**Dmel\CG2246 GH23275p in Drosophila melanogaster**

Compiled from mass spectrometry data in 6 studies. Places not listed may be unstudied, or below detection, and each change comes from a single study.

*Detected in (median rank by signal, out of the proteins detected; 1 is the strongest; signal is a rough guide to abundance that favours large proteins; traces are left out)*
- prepupa  no. 1500 of 6900 (1 study)
- head  no. 1900 of 5100 (2 studies, 1700 to 2100)
- larva  no. 2100 of 5100 (2 studies, 1700 to 2600)
- testis  no. 2400 of 5700 (1 study)

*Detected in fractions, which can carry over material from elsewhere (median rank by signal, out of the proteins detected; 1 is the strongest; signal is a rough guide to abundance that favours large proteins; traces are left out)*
- L2-4 cells, cytoplasm  no. 980 of 3300 (1 study)